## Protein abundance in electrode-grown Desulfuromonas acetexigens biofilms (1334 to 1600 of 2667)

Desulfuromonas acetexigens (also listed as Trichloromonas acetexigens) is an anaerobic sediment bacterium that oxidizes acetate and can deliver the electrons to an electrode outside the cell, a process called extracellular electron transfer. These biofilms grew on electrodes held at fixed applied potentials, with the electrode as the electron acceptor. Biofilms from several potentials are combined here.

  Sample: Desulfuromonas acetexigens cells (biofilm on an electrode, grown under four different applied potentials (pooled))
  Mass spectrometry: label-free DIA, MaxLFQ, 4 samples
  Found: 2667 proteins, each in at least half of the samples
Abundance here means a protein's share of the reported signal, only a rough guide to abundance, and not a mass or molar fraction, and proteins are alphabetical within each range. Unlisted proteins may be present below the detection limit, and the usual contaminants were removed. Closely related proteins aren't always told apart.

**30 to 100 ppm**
Symbol	Protein
acpS	Holo-[acyl-carrier-protein] synthase
asnB	Asparagine synthase (Glutamine-hydrolyzing)
bioD	ATP-dependent dethiobiotin synthetase BioD
cas8c	Type I-C CRISPR-associated protein Cas8c/Csd1
coaD	Phosphopantetheine adenylyltransferase
cobA	uroporphyrinogen-III C-methyltransferase
dnaG	DNA primase
fabZ	3-hydroxyacyl-[acyl-carrier-protein] dehydratase FabZ
FL622_00345	DUF4340 domain-containing protein
FL622_00465	CBS domain-containing protein
FL622_00475	Redoxin domain-containing protein
FL622_00550	Phosphate/phosphite/phosphonate ABC transporter substrate-binding protein
FL622_00770	DUF4292 domain-containing protein
FL622_00840	DUF808 domain-containing protein
FL622_00915	ABC transporter permease
FL622_00920	Ribosome-associated ATPase/putative transporter RbbA
FL622_00975	Alpha/beta fold hydrolase
FL622_01105	DUF512 domain-containing protein
FL622_01385	Long-chain fatty acid--CoA ligase
FL622_01545	Ppx/GppA family phosphatase
FL622_01565	OmpA family protein
FL622_01715	ABC transporter ATP-binding protein
FL622_01765	YchF/TatD family DNA exonuclease
FL622_02055	PBP domain-containing protein
FL622_02280	DUF481 domain-containing protein
FL622_02310	Four helix bundle protein
FL622_02335	Diguanylate cyclase
FL622_02390	FRG domain-containing protein
FL622_02410	DUF4136 domain-containing protein
FL622_02475	DUF448 domain-containing protein
FL622_02790	Helix-turn-helix transcriptional regulator
FL622_02800	HDOD domain-containing protein
FL622_03105	Flagellar protein FliL
FL622_03110	Flagellar motor switch protein FliM
FL622_03155	MinD/ParA family protein
FL622_03165	DUF2802 domain-containing protein
FL622_03265	Carbohydrate porin
FL622_03300	PQQ-binding-like beta-propeller repeat protein
FL622_03365	Nucleotidyltransferase
FL622_03545	HDOD domain-containing protein
FL622_03605	Bifunctional homocysteine S-methyltransferase/methylenetetrahydrofolate reductase
FL622_03615	DUF4878 domain-containing protein
FL622_03745	Slp/YeaY family lipoprotein
FL622_03955	oxoglutarate dehydrogenase (succinyl-transferring)
FL622_03995	Pseudouridine synthase
FL622_04075	MtrB/PioB family outer membrane beta-barrel protein
FL622_04085	LysR family transcriptional regulator
FL622_04095	Hydroxymethylpyrimidine ABC transporter substrate-binding protein
FL622_04205	Aminodeoxychorismate/anthranilate synthase component II
FL622_04235	Type-5 uracil-DNA glycosylase
FL622_04245	Bifunctional folylpolyglutamate synthase/dihydrofolate synthase
FL622_04255	ComEA family DNA-binding protein
FL622_04400	ABC transporter ATP-binding protein
FL622_04460	TIGR03013 family PEP-CTERM/XrtA system glycosyltransferase
FL622_04470	Chain length-determining protein
FL622_04510	Glycosyltransferase, exosortase A system-associated
FL622_04515	ThiF family adenylyltransferase
FL622_04575	Glycosyltransferase family 4 protein
FL622_04585	Glycosyltransferase
FL622_04815	Virulence RhuM family protein
FL622_04925	cysteine desulfurase
FL622_04965	Periplasmic copper-binding protein NosD beta helix domain-containing protein
FL622_05075	site-specific DNA-methyltransferase (adenine-specific)
FL622_05125	Uncharacterized protein
FL622_05215	Efflux RND transporter permease subunit
FL622_05225	TetR/AcrR family transcriptional regulator
FL622_05240	HDIG domain-containing protein
FL622_05250	Agmatine deiminase family protein
FL622_05320	Sulfatase-like hydrolase/transferase
FL622_05520	TlyA family RNA methyltransferase
FL622_05540	Cytochrome C
FL622_05555	Polysulfide reductase
FL622_05655	Phage tail sheath family protein
FL622_05860	Preprotein translocase subunit SecB
FL622_05890	Glycosyltransferase family 2 protein
FL622_05955	ABC transporter ATP-binding protein
FL622_05985	Four helix bundle protein
FL622_06065	Glycosyltransferase family 2 protein
FL622_06080	Glycosyltransferase
FL622_06110	DUF374 domain-containing protein
FL622_06265	histidine kinase
FL622_06360	Riboflavin biosynthesis protein
FL622_06665	Nucleoside deaminase
FL622_06675	site-specific DNA-methyltransferase (adenine-specific)
FL622_06740	Methyltransferase domain-containing protein
FL622_06785	Class I SAM-dependent methyltransferase
FL622_06995	Fibronectin type-III domain-containing protein
FL622_07010	Diguanylate cyclase
FL622_07110	STAS domain-containing protein
FL622_07130	Chemotaxis protein methyltransferase
FL622_07225	Methyltransferase domain-containing protein
FL622_07265	Thiamine pyrophosphate enzyme N-terminal TPP-binding domain-containing protein
FL622_07285	PIG-L family deacetylase
FL622_07320	Flagellar protein FlaG
FL622_07525	Ribonucleoside triphosphate reductase
FL622_07650	Flavodoxin family protein
FL622_07760	histidine kinase
FL622_07770	DNA-directed DNA polymerase
FL622_07860	Diguanylate cyclase
FL622_07950	Chloride channel protein
FL622_08045	Type II toxin-antitoxin system VapC family toxin
FL622_08055	Helix-turn-helix domain-containing protein
FL622_08185	histidine kinase
FL622_08405	Insulinase family protein
FL622_08425	Oxidoreductase
FL622_08505	StlD/DarB family beta-ketosynthase
FL622_08525	ABC transporter permease subunit
FL622_08535	DUF4872 domain-containing protein
FL622_08590	Nucleotidyltransferase
FL622_08645	histidine kinase
FL622_08665	M20 family peptidase
FL622_08790	Aromatic amino acid lyase
FL622_08850	Dinitrogenase iron-molybdenum cofactor biosynthesis protein
FL622_08855	(4Fe-4S)-binding protein
FL622_08865	4Fe-4S dicluster domain-containing protein
FL622_09035	UbiD family decarboxylase
FL622_09185	TolC family protein
FL622_09255	Uncharacterized protein
FL622_09375	Sigma-54-dependent Fis family transcriptional regulator
FL622_09415	ABC-F family ATP-binding cassette domain-containing protein
FL622_09535	DUF2007 domain-containing protein
FL622_09640	Sigma-54-dependent Fis family transcriptional regulator
FL622_09650	Amino acid ABC transporter ATP-binding protein
FL622_09750	Aminotransferase
FL622_09795	HEAT repeat domain-containing protein
FL622_09810	DUF4080 domain-containing protein
FL622_09815	Split soret cytochrome c
FL622_09925	histidine kinase
FL622_09950	Acyl-ACP thioesterase
FL622_10025	Glycerophosphodiester phosphodiesterase
FL622_10275	CRTAC1 family protein
FL622_10300	Right-handed parallel beta-helix repeat-containing protein
FL622_10305	Carboxypeptidase regulatory-like domain-containing protein
FL622_10415	Cytochrome C
FL622_10460	EAL domain-containing protein
FL622_10500	Cation:proton antiporter
FL622_10835	Pirin family protein
FL622_10870	Methyl-accepting chemotaxis protein
FL622_10930	Menaquinol oxidoreductase
FL622_11025	HEAT repeat domain-containing protein
FL622_11110	DUF2384 domain-containing protein
FL622_11245	UPF0251 protein FL622_11245
FL622_11285	Peptidoglycan DD-metalloendopeptidase family protein
FL622_11350	Cation acetate symporter
FL622_11435	Uncharacterized protein
FL622_11485	Tetrathionate reductase family octaheme c-type cytochrome
FL622_11530	Methylamine utilization protein MauE
FL622_11665	Response regulator
FL622_11690	Peptidyl-prolyl cis-trans isomerase
FL622_11750	NAD-dependent epimerase/dehydratase family protein
FL622_11760	LysR family transcriptional regulator
FL622_11910	Nitroreductase
FL622_11940	Methyltransferase
FL622_11975	Class I SAM-dependent rRNA methyltransferase
FL622_12095	RluA family pseudouridine synthase
FL622_12100	histidine kinase
FL622_12150	ABC transporter ATP-binding protein
FL622_12220	Chemotaxis protein CheW
FL622_12245	PilZ domain-containing protein
FL622_12300	Restriction endonuclease
FL622_12310	DUF4824 family protein
FL622_12330	HDOD domain-containing protein
FL622_12350	UPF0020 domain-containing protein
FL622_12440	DUF4112 domain-containing protein
FL622_12475	DUF4136 domain-containing protein
FL622_12495	C4-dicarboxylate ABC transporter
FL622_12500	TRAP transporter TatT component family protein
FL622_12665	Toxin
FL622_12670	Cytochrome b
FL622_12695	F0F1 ATP synthase subunit epsilon
FL622_12855	DUF4445 domain-containing protein
FL622_12945	(P)ppGpp synthetase
FL622_12985	Cytochrome c biogenesis protein ResB
FL622_13040	Divergent polysaccharide deacetylase family protein
FL622_13055	Cell division protein FtsX
FL622_13105	Type II secretion system F family protein
FL622_13210	Response regulator
FL622_13330	Serine/threonine-protein phosphatase
FL622_13335	ABC-F family ATP-binding cassette domain-containing protein
FL622_13730	Helix-turn-helix transcriptional regulator
FL622_13750	Carbon starvation protein A
FL622_13775	Antitoxin
FL622_13965	GntR family transcriptional regulator
FL622_14070	Class I SAM-dependent methyltransferase
FL622_14105	Alkene reductase
FL622_14110	Type II toxin-antitoxin system RelE/ParE family toxin
FL622_14615	HAMP domain-containing protein
FL622_14620	Diguanylate cyclase
FL622_14680	ATPase dynein-related AAA domain-containing protein
FL622_14690	Radical SAM protein
FL622_15030	Uncharacterized protein
FL622_15265	Uncharacterized protein
FL622_15465	Fibronectin type-III domain-containing protein
FL622_15565	Phenol degradation protein meta
FL622_15615	Fic family protein
FL622_15680	Metallophosphoesterase
FL622_15710	Cation acetate symporter
FL622_15720	Universal stress protein
FL622_15895	Type II toxin-antitoxin system VapC family toxin
FL622_15930	HD domain-containing protein
FL622_15985	ParA family protein
FL622_16085	DUF4198 domain-containing protein
FL622_16140	NADH-quinone oxidoreductase subunit J
FL622_16395	Peptidyl-prolyl cis-trans isomerase
FL622_16405	Penicillin-binding protein activator LpoB
FL622_16410	TIGR03016 family PEP-CTERM system-associated outer membrane protein
FL622_16415	YncE family protein
FL622_16500	ATP-binding protein
FL622_16610	DUF814 domain-containing protein
FL622_16720	DUF488 domain-containing protein
FL622_16740	Uncharacterized protein
FL622_16775	Sigma-54-dependent Fis family transcriptional regulator
FL622_16780	histidine kinase
FL622_16790	histidine kinase
FL622_17245	Putative mRNA interferase YoeB
flgM	Negative regulator of flagellin synthesis
fliP	Flagellar biosynthetic protein FliP
fliS	Flagellar secretion chaperone FliS
ftsE	Cell division ATP-binding protein FtsE
glgP	glycogen phosphorylase
gspF	General secretion pathway protein F
gspG	Type II secretion system core protein G
hflX	GTPase HflX
hisB	Imidazoleglycerol-phosphate dehydratase
hisH	Imidazole glycerol phosphate synthase subunit HisH
hprK	HPr kinase/phosphorylase
hrcA	Heat-inducible transcription repressor HrcA
hslO	33 kDa chaperonin
ispF	2-C-methyl-D-erythritol 2,4-cyclodiphosphate synthase
ispH	4-hydroxy-3-methylbut-2-enyl diphosphate reductase
larB	Nickel pincer cofactor biosynthesis protein LarB
larE	ATP-dependent sacrificial sulfur transferase LarE
lepA	Elongation factor 4
lgt	Phosphatidylglycerol--prolipoprotein diacylglyceryl transferase
lnt	Apolipoprotein N-acyltransferase
lpxK	Multifunctional fusion protein
mfd	Transcription-repair-coupling factor
miaB	tRNA-2-methylthio-N(6)-dimethylallyladenosine synthase
mnmE	tRNA modification GTPase MnmE
mqnB	Futalosine hydrolase
msrB	Peptide methionine sulfoxide reductase MsrB
murI	Glutamate racemase
mutS2	Endonuclease MutS2
nikR	Putative nickel-responsive regulator
nrdR	Transcriptional repressor NrdR
obgE	GTPase Obg
pcm	Protein-L-isoaspartate O-methyltransferase
pilB	Type IV-A pilus assembly ATPase PilB
plsY	Glycerol-3-phosphate acyltransferase
priA	Primosomal protein N'
prmA	Ribosomal protein L11 methyltransferase
prsR	PEP-CTERM-box response regulator transcription factor
recN	DNA repair protein RecN
ribD	Riboflavin biosynthesis protein RibD
rlmN	Dual-specificity RNA methyltransferase RlmN
rsmI	Ribosomal RNA small subunit methyltransferase I
ruvA	Holliday junction branch migration complex subunit RuvA
ruvB	Holliday junction branch migration complex subunit RuvB
speE	Polyamine aminopropyltransferase
sppA	Signal peptide peptidase SppA
tcmP	Three-Cys-motif partner protein TcmP
tgt	Queuine tRNA-ribosyltransferase
tmk	Thymidylate kinase
trmL	tRNA (cytidine(34)-2'-O)-methyltransferase
truD	tRNA pseudouridine synthase D
xseA	Exodeoxyribonuclease 7 large subunit
xthA	Exodeoxyribonuclease III